**Protein METABOLIC NETWORK MODULATOR 1 (MNM1) in Arabidopsis thaliana**

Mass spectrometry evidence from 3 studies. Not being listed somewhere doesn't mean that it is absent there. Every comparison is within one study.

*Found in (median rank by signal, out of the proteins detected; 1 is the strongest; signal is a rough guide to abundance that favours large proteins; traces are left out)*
- whole plant; no. 3500 of 10000 (1 study)

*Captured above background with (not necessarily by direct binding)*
- histone H2B-TurboID pull-down vs nuclear TurboID-YFP control [biotin-labelled streptavidin pull-downs from transgenic Arabidopsis thaliana seedlings expressing nuclear TurboID-YFP]: 3.1-fold (n=3)
- CHR4 pull-down vs YFP alone [GFP-trap pull-downs from nuclei of Arabidopsis thaliana shoot tissue]: quantified only in CHR4 bait (n=3)
- AP1 pull-down vs YFP alone [GFP-trap pull-downs from nuclei of Arabidopsis thaliana shoot tissue]: quantified only in AP1 bait (n=3)